**Protein AIM2 (AIM2) in Saccharomyces cerevisiae [P39721]**

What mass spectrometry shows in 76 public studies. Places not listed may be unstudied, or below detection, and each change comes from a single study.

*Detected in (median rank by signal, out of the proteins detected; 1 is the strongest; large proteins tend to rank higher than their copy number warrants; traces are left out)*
colonies — rank 720 of 2500 (1 study)
cultured cells — rank 980 of 3200 (72 studies, middle half 720 to 1200)
meiotic cells — rank 960 of 2600 (1 study)

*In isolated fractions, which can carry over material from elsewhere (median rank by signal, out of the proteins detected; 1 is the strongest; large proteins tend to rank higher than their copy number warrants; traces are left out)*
cultured cells, soluble fraction — rank 610 of 2700 (1 study)
cultured cells, cytosol — rank 750 of 2600 (1 study)

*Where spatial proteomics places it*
cytosol — yeast cells

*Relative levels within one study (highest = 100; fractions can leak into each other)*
fractions of cultured cells: whole 100, ER membranes, Rtn1 immunoisolation 41, crude membranes 23, carbonate-washed membranes 23
fractions of cultured cells: cytosol 100, 24,000 g pellet 19, 6,000 g pellet 18, 1,000 g pellet 17, down to 3,000 g pellet 16

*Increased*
tunicamycin (4 h) vs untreated [wild-type Saccharomyces cerevisiae cells grown in SCD medium]: 1.9x (n=4)
Hsf1 depletion with Msn2/Msn4 deletion vs wild type, at 42 °C for 60 min [Saccharomyces cerevisiae cells]: 1.8x (n=3)
desiccated and rehydrated soluble fraction vs total lysate [clarified lysate of Saccharomyces cerevisiae BY4742 cells from log-phase culture]: 1.6x (n=3)
ethanol vs glucose as carbon source, wild type [Saccharomyces cerevisiae cells]: 2.4x (n=4)
37 °C vs 23 °C in wild type [mitochondria isolated from Saccharomyces cerevisiae YPH499 cells]: 2.9x (n=4)

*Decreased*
2 h recovery vs YPE growth, wild type [Saccharomyces cerevisiae cells]: 1.5x (n=3)